## Proteome of cultured human colorectal cancer pericytes carrying an empty lentiviral vector (1 to 293 of 5585)

Pericytes, the contractile cells that wrap small blood vessels, were grown out of microdissected capillaries from primary colorectal tumours of patients without liver metastasis and expanded in a medium that favours pericytes over endothelial cells. These cells were transduced with an empty lentiviral vector carrying FLAG, EGFP and puromycin-resistance elements, then selected with puromycin. They serve as the control for cells overexpressing TCAF2, a partner protein of the cold-sensing cation channel TRPM8.

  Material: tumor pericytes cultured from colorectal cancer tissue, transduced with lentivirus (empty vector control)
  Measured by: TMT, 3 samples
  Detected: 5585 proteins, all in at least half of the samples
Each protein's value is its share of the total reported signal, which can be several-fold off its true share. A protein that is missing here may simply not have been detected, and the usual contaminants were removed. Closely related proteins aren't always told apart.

| rank | gene name | name | abundance (%) |
| --- | --- | --- | --- |
| 1 | VIM | Vimentin | 3.2 |
| 2 | ACTB | Actin, cytoplasmic 1 | 1.5 |
| 3 | HSP90AB1 | Heat shock protein HSP 90-beta | 1.3 |
| 4 | AHNAK | Neuroblast differentiation-associated protein AHNAK | 1.2 |
| 5 | ANXA2 | Annexin A2 | 1.1 |
| 6 | EEF1A1 | Elongation factor 1-alpha 1 | 0.98 |
| 7 | PKM | Pyruvate kinase PKM | 0.91 |
| 8 | H4C1 | Histone H4 | 0.88 |
| 9 | HSPA8 | Heat shock cognate 71 kDa protein | 0.84 |
| 10 | PLEC | Plectin | 0.83 |
| 11 | GAPDH | Glyceraldehyde-3-phosphate dehydrogenase | 0.79 |
| 12 | TUBA1C | Tubulin alpha-1C chain | 0.76 |
| 13 | MYH9 | Myosin-9 | 0.73 |
| 14 | EEF2 | Elongation factor 2 | 0.72 |
| 15 | ENO1 | Alpha-enolase | 0.68 |
| 16 | NCL | Nucleolin | 0.61 |
| 17 | FASN | Fatty acid synthase | 0.57 |
| 18 | HSP90B1 | Endoplasmin | 0.55 |
| 19 | H2AC14 | Histone H2A type 1-J | 0.55 |
| 20 | ALDOA | Fructose-bisphosphate aldolase A | 0.54 |
| 21 | TUBB4B | Tubulin beta-4B chain | 0.54 |
| 22 | H2BC21 | Histone H2B type 2-E | 0.53 |
| 23 | LMNA | Prelamin-A/C | 0.52 |
| 24 | HSPD1 | 60 kDa heat shock protein, mitochondrial | 0.52 |
| 25 | TUBB3 | Tubulin beta-3 chain | 0.47 |
| 26 | NPM1 | Nucleophosmin | 0.44 |
| 27 | HSPA5 | Endoplasmic reticulum chaperone BiP | 0.41 |
| 28 | FLNA | Filamin-A | 0.41 |
| 29 | ATP5F1A | ATP synthase F(1) complex subunit alpha, mitochondrial | 0.41 |
| 30 | ACTN4 | Alpha-actinin-4 | 0.41 |
| 31 | LDHA | L-lactate dehydrogenase A chain | 0.39 |
| 32 | TPI1 | Triosephosphate isomerase | 0.38 |
| 33 | HSP90AA1 | Heat shock protein HSP 90-alpha | 0.37 |
| 34 | ANXA5 | Annexin A5 | 0.36 |
| 35 | PRDX1 | Peroxiredoxin-1 | 0.36 |
| 36 | ATP5F1B | ATP synthase F(1) complex subunit beta, mitochondrial | 0.36 |
| 37 | FLNC | Filamin-C | 0.36 |
| 38 | HNRNPA2B1 | Heterogeneous nuclear ribonucleoproteins A2/B1 | 0.35 |
| 39 | YWHAE | 14-3-3 protein epsilon | 0.34 |
| 40 | EEF1G | Elongation factor 1-gamma | 0.33 |
| 41 | EIF4A1 | Eukaryotic initiation factor 4A-I | 0.31 |
| 42 | PPIA | Peptidyl-prolyl cis-trans isomerase A | 0.31 |
| 43 | TKT | Transketolase | 0.3 |
| 44 | PRKDC | DNA-dependent protein kinase catalytic subunit | 0.29 |
| 45 | HNRNPA1 | Heterogeneous nuclear ribonucleoprotein A1 | 0.29 |
| 46 | CLTC | Clathrin heavy chain 1 | 0.29 |
| 47 | PFN1 | Profilin-1 | 0.28 |
| 48 | FLNB | Filamin-B | 0.28 |
| 49 | PDIA3 | Protein disulfide-isomerase A3 | 0.27 |
| 50 | HNRNPK | Heterogeneous nuclear ribonucleoprotein K | 0.27 |
| 51 | HSPE1 | 10 kDa heat shock protein, mitochondrial | 0.26 |
| 52 | P4HB | Protein disulfide-isomerase | 0.25 |
| 53 | SLC25A6 | ADP/ATP translocase 3 | 0.25 |
| 54 | RPS3 | Small ribosomal subunit protein uS3 | 0.25 |
| 55 | LDHB | L-lactate dehydrogenase B chain | 0.25 |
| 56 | SQOR | Sulfide:quinone oxidoreductase, mitochondrial | 0.24 |
| 57 | PGK1 | Phosphoglycerate kinase 1 | 0.24 |
| 58 | RPS3A | Small ribosomal subunit protein eS1 | 0.24 |
| 59 | HNRNPU | Heterogeneous nuclear ribonucleoprotein U | 0.23 |
| 60 | CFL1 | Cofilin-1 | 0.23 |
| 61 | RAN | GTP-binding nuclear protein Ran | 0.23 |
| 62 | UIMC1 | BRCA1-A complex subunit RAP80 | 0.22 |
| 63 | MDH2 | Malate dehydrogenase, mitochondrial | 0.22 |
| 64 | DYNC1H1 | Cytoplasmic dynein 1 heavy chain 1 | 0.22 |
| 65 | RPS27A | Ubiquitin-ribosomal protein eS31 fusion protein | 0.22 |
| 66 | HNRNPM | Heterogeneous nuclear ribonucleoprotein M | 0.21 |
| 67 | CALR | Calreticulin | 0.21 |
| 68 | TAGLN2 | Transgelin-2 | 0.21 |
| 69 | RACK1 | Small ribosomal subunit protein RACK1 | 0.21 |
| 70 | HSPA9 | Stress-70 protein, mitochondrial | 0.21 |
| 71 | CCT8 | T-complex protein 1 subunit theta | 0.2 |
| 72 | LGALS1 | Galectin-1 | 0.2 |
| 73 | RPL4 | Large ribosomal subunit protein uL4 | 0.2 |
| 74 | YWHAZ | 14-3-3 protein zeta/delta | 0.2 |
| 75 | XRCC6 | X-ray repair cross-complementing protein 6 | 0.19 |
| 76 | ANXA1 | Annexin A1 | 0.19 |
| 77 | ACLY | ATP-citrate synthase | 0.18 |
| 78 | DHX9 | ATP-dependent RNA helicase A | 0.18 |
| 79 | GPI | Glucose-6-phosphate isomerase | 0.18 |
| 80 | PPIB | Peptidyl-prolyl cis-trans isomerase B | 0.18 |
| 81 | VCP | Transitional endoplasmic reticulum ATPase | 0.17 |
| 82 | RPL3 | Large ribosomal subunit protein uL3 | 0.17 |
| 83 | HNRNPC | Heterogeneous nuclear ribonucleoproteins C1/C2 | 0.17 |
| 84 | NME2 | Nucleoside diphosphate kinase B | 0.17 |
| 85 | RPS9 | Small ribosomal subunit protein uS4 | 0.17 |
| 86 | RPS4X | Small ribosomal subunit protein eS4, X isoform | 0.17 |
| 87 | ACTN1 | Alpha-actinin-1 | 0.17 |
| 88 | CCT3 | T-complex protein 1 subunit gamma | 0.16 |
| 89 | RPSA | Small ribosomal subunit protein uS2 | 0.16 |
| 90 | LRPPRC | Leucine-rich PPR motif-containing protein, mitochondrial | 0.16 |
| 91 | MSN | Moesin | 0.16 |
| 92 | ROCK2 | Rho-associated protein kinase 2 | 0.16 |
| 93 | CCT5 | T-complex protein 1 subunit epsilon | 0.16 |
| 94 | VCL | Vinculin | 0.15 |
| 95 | PABPC1 | Polyadenylate-binding protein 1 | 0.15 |
| 96 | TUBB | Tubulin beta chain | 0.15 |
| 97 | RPLP0 | Large ribosomal subunit protein uL10 | 0.15 |
| 98 | COL6A3 | Collagen alpha-3(VI) chain | 0.15 |
| 99 | RPL5 | Large ribosomal subunit protein uL18 | 0.15 |
| 100 | RPL13 | Large ribosomal subunit protein eL13 | 0.15 |
| 101 | RPL6 | Large ribosomal subunit protein eL6 | 0.15 |
| 102 | MX1 | Interferon-induced GTP-binding protein Mx1 | 0.15 |
| 103 | RPS16 | Small ribosomal subunit protein uS9 | 0.15 |
| 104 | SOD2 | Superoxide dismutase [Mn], mitochondrial | 0.15 |
| 105 | CCT2 | T-complex protein 1 subunit beta | 0.15 |
| 106 | RPS8 | Small ribosomal subunit protein eS8 | 0.15 |
| 107 | RPS2 | Small ribosomal subunit protein uS5 | 0.14 |
| 108 | S100A6 | Protein S100-A6 | 0.14 |
| 109 | SPTAN1 | Spectrin alpha chain, non-erythrocytic 1 | 0.14 |
| 110 | TLN1 | Talin-1 | 0.14 |
| 111 | PDIA6 | Protein disulfide-isomerase A6 | 0.14 |
| 112 | PA2G4 | Proliferation-associated protein 2G4 | 0.14 |
| 113 | TUFM | Elongation factor Tu, mitochondrial | 0.14 |
| 114 | XRCC5 | X-ray repair cross-complementing protein 5 | 0.14 |
| 115 | KPNB1 | Importin subunit beta-1 | 0.13 |
| 116 | RPL10A | Large ribosomal subunit protein uL1 | 0.13 |
| 117 | TSNAX | Translin-associated protein X | 0.13 |
| 118 | RPL7A | Large ribosomal subunit protein eL8 | 0.13 |
| 119 | VDAC1 | Non-selective voltage-gated ion channel VDAC1 | 0.13 |
| 120 | ILF3 | Interleukin enhancer-binding factor 3 | 0.13 |
| 121 | SFPQ | Splicing factor, proline- and glutamine-rich | 0.13 |
| 122 | TALDO1 | Transaldolase | 0.13 |
| 123 | CCT4 | T-complex protein 1 subunit delta | 0.13 |
| 124 | SERPINH1 | Serpin H1 | 0.13 |
| 125 | IQGAP1 | Ras GTPase-activating-like protein IQGAP1 | 0.12 |
| 126 | RPS19 | Small ribosomal subunit protein eS19 | 0.12 |
| 127 | CANX | Calnexin | 0.12 |
| 128 | EEF1D | Elongation factor 1-delta | 0.12 |
| 129 | CCT7 | T-complex protein 1 subunit eta | 0.12 |
| 130 | RPL8 | Large ribosomal subunit protein uL2 | 0.12 |
| 131 | DDX17 | Probable ATP-dependent RNA helicase DDX17 | 0.12 |
| 132 | CLIC1 | Chloride intracellular channel protein 1 | 0.12 |
| 133 | RPL7 | Large ribosomal subunit protein uL30 | 0.12 |
| 134 | RPS18 | Small ribosomal subunit protein uS13 | 0.12 |
| 135 | RPL17 | Large ribosomal subunit protein uL22 | 0.12 |
| 136 | SF3B1 | Splicing factor 3B subunit 1 | 0.12 |
| 137 | ANXA6 | Annexin A6 | 0.12 |
| 138 | ACTC1 | Actin, alpha cardiac muscle 1 | 0.12 |
| 139 | H2BC18 | Histone H2B type 2-F | 0.11 |
| 140 | EEF1B2 | Elongation factor 1-beta | 0.11 |
| 141 | CDC37 | Hsp90 co-chaperone Cdc37 | 0.11 |
| 142 | TCP1 | T-complex protein 1 subunit alpha | 0.11 |
| 143 | GANAB | Neutral alpha-glucosidase AB | 0.11 |
| 144 | HSPA4 | Heat shock 70 kDa protein 4 | 0.11 |
| 145 | RPN1 | Dolichyl-diphosphooligosaccharide--protein glycosyltransferase subunit 1 | 0.11 |
| 146 | UBA1 | Ubiquitin-like modifier-activating enzyme 1 | 0.11 |
| 147 | RPS6 | Small ribosomal subunit protein eS6 | 0.11 |
| 148 | DDX21 | Nucleolar RNA helicase 2 | 0.11 |
| 149 | SPTBN1 | Spectrin beta chain, non-erythrocytic 1 | 0.11 |
| 150 | STAT1 | Signal transducer and activator of transcription 1-alpha/beta | 0.11 |
| 151 | RTN4 | Reticulon-4 | 0.11 |
| 152 | RPL12 | Large ribosomal subunit protein uL11 | 0.11 |
| 153 | PHB1 | Prohibitin 1 | 0.11 |
| 154 | DDX39B | Spliceosome RNA helicase DDX39B | 0.11 |
| 155 | RPS13 | Small ribosomal subunit protein uS15 | 0.11 |
| 156 | WDR1 | WD repeat-containing protein 1 | 0.11 |
| 157 | PDIA4 | Protein disulfide-isomerase A4 | 0.1 |
| 158 | AKR1B1 | Aldo-keto reductase family 1 member B1 | 0.1 |
| 159 | CCT6A | T-complex protein 1 subunit zeta | 0.1 |
| 160 | VDAC2 | Non-selective voltage-gated ion channel VDAC2 | 0.1 |
| 161 | ACTBL2 | Beta-actin-like protein 2 | 0.1 |
| 162 | MYL6 | Myosin light polypeptide 6 | 0.1 |
| 163 | PHB2 | Prohibitin-2 | 0.1 |
| 164 | HSPA1A | Heat shock 70 kDa protein 1A | 0.1 |
| 165 | PRDX6 | Peroxiredoxin-6 | 0.1 |
| 166 | HNRNPH1 | Heterogeneous nuclear ribonucleoprotein H | 0.099 |
| 167 | SHMT2 | Serine hydroxymethyltransferase, mitochondrial | 0.099 |
| 168 | IMPDH2 | Inosine-5'-monophosphate dehydrogenase 2 | 0.099 |
| 169 | RAB10 | Ras-related protein Rab-10 | 0.099 |
| 170 | ATP2A2 | Sarcoplasmic/endoplasmic reticulum calcium ATPase 2 | 0.098 |
| 171 | HADHA | Trifunctional enzyme subunit alpha, mitochondrial | 0.097 |
| 172 | MAP4 | Microtubule-associated protein 4 | 0.097 |
| 173 | EIF3A | Eukaryotic translation initiation factor 3 subunit A | 0.097 |
| 174 | RPS15A | Small ribosomal subunit protein uS8 | 0.096 |
| 175 | RPS12 | Small ribosomal subunit protein eS12 | 0.095 |
| 176 | RPL23A | Large ribosomal subunit protein uL23 | 0.095 |
| 177 | HK1 | Hexokinase-1 | 0.095 |
| 178 | DDX5 | Probable ATP-dependent RNA helicase DDX5 | 0.094 |
| 179 | PCBP1 | Poly(rC)-binding protein 1 | 0.094 |
| 180 | DARS1 | Aspartate--tRNA ligase, cytoplasmic | 0.094 |
| 181 | SBDS | Ribosome maturation protein SBDS | 0.093 |
| 182 | SND1 | Staphylococcal nuclease domain-containing protein 1 | 0.093 |
| 183 | ATP1A1 | Sodium/potassium-transporting ATPase subunit alpha-1 | 0.093 |
| 184 | RAB7A | Ras-related protein Rab-7a | 0.093 |
| 185 | LMNB2 | Lamin-B2 | 0.093 |
| 186 | TFRC | Transferrin receptor protein 1 | 0.092 |
| 187 | MIF | Macrophage migration inhibitory factor | 0.092 |
| 188 | EPRS1 | Bifunctional glutamate/proline--tRNA ligase | 0.091 |
| 189 | GDI2 | Rab GDP dissociation inhibitor beta | 0.091 |
| 190 | HNRNPR | Heterogeneous nuclear ribonucleoprotein R | 0.09 |
| 191 | CALU | Calumenin | 0.09 |
| 192 | RPL18A | Large ribosomal subunit protein eL20 | 0.09 |
| 193 | PGAM1 | Phosphoglycerate mutase 1 | 0.09 |
| 194 | HNRNPA3 | Heterogeneous nuclear ribonucleoprotein A3 | 0.09 |
| 195 | PARP1 | Poly [ADP-ribose] polymerase 1 | 0.09 |
| 196 | PTBP1 | Polypyrimidine tract-binding protein 1 | 0.089 |
| 197 | GSTO1 | Glutathione S-transferase omega-1 | 0.089 |
| 198 | RPL27 | Large ribosomal subunit protein eL27 | 0.089 |
| 199 | DDX3X | ATP-dependent RNA helicase DDX3X | 0.089 |
| 200 | RPS20 | Small ribosomal subunit protein uS10 | 0.089 |
| 201 | KHSRP | Far upstream element-binding protein 2 | 0.088 |
| 202 | NAMPT | Nicotinamide phosphoribosyltransferase | 0.088 |
| 203 | AHNAK2 | Protein AHNAK2 | 0.087 |
| 204 | ARF4 | ADP-ribosylation factor 4 | 0.087 |
| 205 | TPM4 | Tropomyosin alpha-4 chain | 0.087 |
| 206 | GSTP1 | Glutathione S-transferase P | 0.087 |
| 207 | CKAP4 | Cytoskeleton-associated protein 4 | 0.087 |
| 208 | EIF4G1 | Eukaryotic translation initiation factor 4 gamma 1 | 0.086 |
| 209 | ATIC | Bifunctional purine biosynthesis protein ATIC | 0.086 |
| 210 | RPS11 | Small ribosomal subunit protein uS17 | 0.085 |
| 211 | RPS25 | Small ribosomal subunit protein eS25 | 0.085 |
| 212 | RPLP2 | Large ribosomal subunit protein P2 | 0.085 |
| 213 | RPL11 | Large ribosomal subunit protein uL5 | 0.085 |
| 214 | TXN | Thioredoxin | 0.085 |
| 215 | GCN1 | Stalled ribosome sensor GCN1 | 0.085 |
| 216 | PAICS | Bifunctional phosphoribosylaminoimidazole carboxylase/phosphoribosylaminoimidazole succinocarboxamide synthetase | 0.084 |
| 217 | PPP2R1A | Serine/threonine-protein phosphatase 2A 65 kDa regulatory subunit A alpha isoform | 0.084 |
| 218 | SYNCRIP | Heterogeneous nuclear ribonucleoprotein Q | 0.084 |
| 219 | UBR4 | E3 ubiquitin-protein ligase UBR4 | 0.084 |
| 220 | G6PD | Glucose-6-phosphate 1-dehydrogenase | 0.083 |
| 221 | NONO | Non-POU domain-containing octamer-binding protein | 0.083 |
| 222 | RPS14 | Small ribosomal subunit protein uS11 | 0.083 |
| 223 | STIP1 | Stress-induced-phosphoprotein 1 | 0.083 |
| 224 | PFKP | ATP-dependent 6-phosphofructokinase, platelet type | 0.083 |
| 225 | GOT2 | Aspartate aminotransferase, mitochondrial | 0.082 |
| 226 | RPL23 | Large ribosomal subunit protein uL14 | 0.081 |
| 227 | PYGB | Glycogen phosphorylase, brain form | 0.081 |
| 228 | SNRNP200 | U5 small nuclear ribonucleoprotein 200 kDa helicase | 0.08 |
| 229 | GLUD1 | Glutamate dehydrogenase 1, mitochondrial | 0.08 |
| 230 | CAP1 | Adenylyl cyclase-associated protein 1 | 0.08 |
| 231 | CS | Citrate synthase, mitochondrial | 0.079 |
| 232 | TRIM28 | Transcription intermediary factor 1-beta | 0.079 |
| 233 | CSE1L | Exportin-2 | 0.079 |
| 234 | PRPF8 | Pre-mRNA-processing-splicing factor 8 | 0.078 |
| 235 | HNRNPL | Heterogeneous nuclear ribonucleoprotein L | 0.078 |
| 236 | RRBP1 | Ribosome-binding protein 1 | 0.078 |
| 237 | LMNB1 | Lamin-B1 | 0.078 |
| 238 | SLC25A3 | Solute carrier family 25 member 3 | 0.078 |
| 239 | DHX15 | ATP-dependent RNA helicase DHX15 | 0.078 |
| 240 | PRKCSH | Glucosidase 2 subunit beta | 0.077 |
| 241 | RPL27A | Large ribosomal subunit protein uL15 | 0.077 |
| 242 | YBX1 | Y-box-binding protein 1 | 0.077 |
| 243 | MYOF | Myoferlin | 0.077 |
| 244 | RPL18 | Large ribosomal subunit protein eL18 | 0.077 |
| 245 | MATR3 | Matrin-3 | 0.077 |
| 246 | HNRNPDL | Heterogeneous nuclear ribonucleoprotein D-like | 0.077 |
| 247 | EIF2S2 | Eukaryotic translation initiation factor 2 subunit 2 | 0.076 |
| 248 | SSB | Lupus La protein | 0.076 |
| 249 | IARS1 | Isoleucine--tRNA ligase, cytoplasmic | 0.076 |
| 250 | C1QBP | Complement component 1 Q subcomponent-binding protein, mitochondrial | 0.075 |
| 251 | TOP2A | DNA topoisomerase 2-alpha | 0.075 |
| 252 | PRDX2 | Peroxiredoxin-2 | 0.075 |
| 253 | COPA | Coatomer subunit alpha | 0.075 |
| 254 | DPYSL2 | Dihydropyrimidinase-related protein 2 | 0.075 |
| 255 | EIF3L | Eukaryotic translation initiation factor 3 subunit L | 0.075 |
| 256 | MTHFD1 | C-1-tetrahydrofolate synthase, cytoplasmic | 0.074 |
| 257 | EIF5A | Eukaryotic translation initiation factor 5A-1 | 0.074 |
| 258 | TOP1 | DNA topoisomerase 1 | 0.073 |
| 259 | YWHAH | 14-3-3 protein eta | 0.073 |
| 260 | RUVBL2 | RuvB-like 2 | 0.073 |
| 261 | MCM6 | DNA replication licensing factor MCM6 | 0.073 |
| 262 | MVP | Major vault protein | 0.073 |
| 263 | TUBA1A | Tubulin alpha-1A chain | 0.072 |
| 264 | NCKAP1 | Nck-associated protein 1 | 0.071 |
| 265 | TFG | Protein TFG | 0.07 |
| 266 | TXNRD1 | Thioredoxin reductase 1, cytoplasmic | 0.07 |
| 267 | FKBP4 | Peptidyl-prolyl cis-trans isomerase FKBP4 | 0.07 |
| 268 | HDLBP | Vigilin | 0.07 |
| 269 | ITGB1 | Integrin beta-1 | 0.07 |
| 270 | LRRC59 | Leucine-rich repeat-containing protein 59 | 0.069 |
| 271 | NARS1 | Asparagine--tRNA ligase, cytoplasmic | 0.069 |
| 272 | AHCY | Adenosylhomocysteinase | 0.069 |
| 273 | PSMD2 | 26S proteasome non-ATPase regulatory subunit 2 | 0.068 |
| 274 | FKBP5 | Peptidyl-prolyl cis-trans isomerase FKBP5 | 0.068 |
| 275 | PDLIM1 | PDZ and LIM domain protein 1 | 0.068 |
| 276 | HNRNPD | Heterogeneous nuclear ribonucleoprotein D0 | 0.068 |
| 277 | RBMX | RNA-binding motif protein, X chromosome | 0.067 |
| 278 | RPL26 | Large ribosomal subunit protein uL24 | 0.067 |
| 279 | RPS5 | Small ribosomal subunit protein uS7 | 0.067 |
| 280 | AP2M1 | AP-2 complex subunit mu | 0.067 |
| 281 | TPR | Nucleoprotein TPR | 0.067 |
| 282 | KARS1 | Lysine--tRNA ligase | 0.067 |
| 283 | RPL24 | Large ribosomal subunit protein eL24 | 0.067 |
| 284 | RUVBL1 | RuvB-like 1 | 0.066 |
| 285 | CALM1 | Calmodulin-1 | 0.066 |
| 286 | SF3B3 | Splicing factor 3B subunit 3 | 0.066 |
| 287 | EIF2S1 | Eukaryotic translation initiation factor 2 subunit 1 | 0.066 |
| 288 | PRDX3 | Thioredoxin-dependent peroxide reductase, mitochondrial | 0.066 |
| 289 | PSMA1 | Proteasome subunit alpha type-1 | 0.065 |
| 290 | RPL15 | Large ribosomal subunit protein eL15 | 0.065 |
| 291 | COX6B1 | Cytochrome c oxidase subunit 6B1 | 0.065 |
| 292 | H1-3 | Histone H1.3 | 0.064 |
| 293 | RARS1 | Arginine--tRNA ligase, cytoplasmic | 0.064 |

Vimentin heads the list, followed by cytoskeletal and adhesion-related proteins such as actin, AHNAK, annexin A2, plectin, myosin-9 and filamins A, B and C, as expected for cultured mesenchymal cells. Glycolytic enzymes (pyruvate kinase, GAPDH, enolase, aldolase, lactate dehydrogenase) and chaperones are also among the most abundant proteins. These are passaged cells, so the profile reflects their state in culture rather than pericytes in the tumour.